== Small molecules in cerebrospinal fluid of untreated alkaptonuria model mice (Hgd-/- BALB/c), negative ion mode ==

These mice lack homogentisate 1,2-dioxygenase (Hgd), the tyrosine-degrading enzyme that is missing in human alkaptonuria. Cerebrospinal fluid was collected from the cisterna magna of animals given no nitisinone, an inhibitor of the enzyme one step earlier in the same pathway. Small molecules were assigned by accurate mass and retention time against a reference library, measured in negative ion mode.

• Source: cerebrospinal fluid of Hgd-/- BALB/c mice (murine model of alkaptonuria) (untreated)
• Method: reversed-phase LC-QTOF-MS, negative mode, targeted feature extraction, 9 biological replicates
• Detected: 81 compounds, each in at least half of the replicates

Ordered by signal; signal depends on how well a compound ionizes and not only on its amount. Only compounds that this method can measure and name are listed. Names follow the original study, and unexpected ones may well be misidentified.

Rank	Molecule	Detected in
1	Citric acid	9/9
2	Glutamine	9/9
3	N-Acetylneuraminic acid	9/9
4	Gluconic acid	9/9
5	Malic acid	9/9
6	Isocitric acid	9/9
7	Inosine	9/9
8	Hypoxanthine	9/9
9	Pyroglutamic acid	9/9
10	Pantothenic acid	9/9
11	Uridine	9/9
12	Xanthine	9/9
13	N-Acetylaspartic acid	9/9
14	Succinic acid	9/9
15	Glycerol 2-phosphate or Glycerol phosphate	9/9
16	Urocanic acid	9/9
17	trans-Aconitic acid	9/9
18	Taurine	9/9
19	Sarcosine	9/9
20	Ribose	9/9
21	Lyxose or Arabinose or Xylose	9/9
22	Uric acid	9/9
23	N-Acetylserine	9/9
24	Adenine	9/9
25	Galacturonic acid or Glucuronic acid	9/9
26	Orotic acid	9/9
27	Uracil	9/9
28	Malonic acid	9/9
29	Aspartic acid	9/9
30	Glucose	9/9
31	Glyoxylic acid	7/9
32	Tyrosine	9/9
33	Galactaric acid	8/9
34	Methyl N-(2-methylbutyryl)glycine	9/9
35	Phenylalanine	9/9
36	Allothreonine or Homoserine or Threonine	9/9
37	Allantoin	9/9
38	meso-Tartaric acid or Tartaric acid	7/9
39	Methionine	9/9
40	2-Hydroxybutyric acid	9/9
41	Galactitol or Sorbitol or Mannitol	9/9
42	Citramalic acid	9/9
43	Dehydroascorbic acid	9/9
44	Palmitic acid	9/9
45	4-Hydroxyphenyllactic acid	9/9
46	Fumaric acid	9/9
47	2-Oxoglutaric acid	9/9
48	Guanosine	9/9
49	Phosphoenolpyruvic acid	8/9
50	Serine	9/9
51	Tryptophan	9/9
52	Isoleucine	9/9
53	Leucine	9/9
54	Arginine	9/9
55	N-Acetylasparagine	9/9
56	Ethylmalonic acid	9/9
57	3-Hydroxy-3-methylglutaric acid	9/9
58	Suberic acid	9/9
59	Lysine	9/9
60	Phosphocreatine	9/9
61	Linoleic acid	9/9
62	Anserine	9/9
63	AMP	9/9
64	Stearic acid	9/9
65	N-Acetylalanine	9/9
66	Itaconic acid	9/9
67	Cytidine	9/9
68	2-Methylglutaric acid or 3-Methylglutaric acid	9/9
69	Adipic acid	9/9
70	Citrulline	9/9
71	Histidine	6/9
72	Pyridoxal	9/9
73	Mannose 6-phosphate or Glucose 6-phosphate or Fructose 6-phosphate	5/9
74	Valine or Norvaline	9/9
75	Palmitoleic acid	9/9
76	Docosahexaenoic acid	9/9
77	Thymidine	9/9
78	Xanthosine	7/9
79	UMP	5/9
80	12-Hydroxydodecanoic acid	5/9
81	Hippuric acid	8/9

Organic acids of the citric acid cycle rank high, with citrate first and malate and isocitrate close behind; citrate is a known abundant CSF anion released largely by astrocytes. Glutamine, N-acetylneuraminic acid and N-acetylaspartate, a neuron-derived metabolite, are also prominent. Several entries are reported as groups of isomers that have the same mass and cannot be separated by this method.